# Targeted anionic metabolites in particulate matter from surface seawater off the western Antarctic Peninsula (HILIC, negative mode)

Surface seawater near Palmer Station was filtered in November 2018 to collect its microbial particulate matter. Polar metabolites extracted from the filters were quantified against a targeted standard panel by HILIC LC-MS in negative ion mode. This mode captures acidic compounds such as sulfonates, sugar phosphates, nucleotides and organic acids.

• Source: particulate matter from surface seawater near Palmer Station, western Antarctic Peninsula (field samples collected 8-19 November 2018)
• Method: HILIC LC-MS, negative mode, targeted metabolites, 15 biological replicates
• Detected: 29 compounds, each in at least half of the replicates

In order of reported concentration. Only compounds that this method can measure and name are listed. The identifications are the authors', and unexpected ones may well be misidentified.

{"rank": 1, "molecule": "Taurine"}
{"rank": 2, "molecule": "2,3-Dihydroxypropane-1-sulfonate"}
{"rank": 3, "molecule": "Threonic acid"}
{"rank": 4, "molecule": "Isethionic acid"}
{"rank": 5, "molecule": "Glycerol 3-phosphate"}
{"rank": 6, "molecule": "Fructose 6-phosphate"}
{"rank": 7, "molecule": "AMP"}
{"rank": 8, "molecule": "Glucose 6-phosphate"}
{"rank": 9, "molecule": "Glucose 1-phosphate"}
{"rank": 10, "molecule": "Inosine"}
{"rank": 11, "molecule": "Pyroglutamic acid"}
{"rank": 12, "molecule": "UDP-glucosamine"}
{"rank": 13, "molecule": "Citric acid"}
{"rank": 14, "molecule": "2-Oxoglutaric acid"}
{"rank": 15, "molecule": "Ribose 5-phosphate"}
{"rank": 16, "molecule": "UDP-glucose"}
{"rank": 17, "molecule": "Gluconic acid"}
{"rank": 18, "molecule": "Dihydroxyacetone phosphate"}
{"rank": 19, "molecule": "FAD"}
{"rank": 20, "molecule": "N-Acetylglutamic acid"}
{"rank": 21, "molecule": "Phosphoglyceric acid"}
{"rank": 22, "molecule": "Phosphoenolpyruvic acid"}
{"rank": 23, "molecule": "cAMP"}
{"rank": 24, "molecule": "Orotic acid"}
{"rank": 25, "molecule": "N-Acetyltaurine"}
{"rank": 26, "molecule": "Propionylglycine"}
{"rank": 27, "molecule": "Aconitic acid"}
{"rank": 28, "molecule": "Cysteinesulfinic acid"}
{"rank": 29, "molecule": "Resorcylic acid"}

Taurine, 2,3-dihydroxypropane-1-sulfonate (DHPS) and isethionic acid rank high. These sulfonates are made by phytoplankton, notably diatoms, and are used by marine bacteria as carbon and sulfur sources. Sugar phosphates such as glycerol 3-phosphate, fructose 6-phosphate and glucose 6-phosphate are also prominent.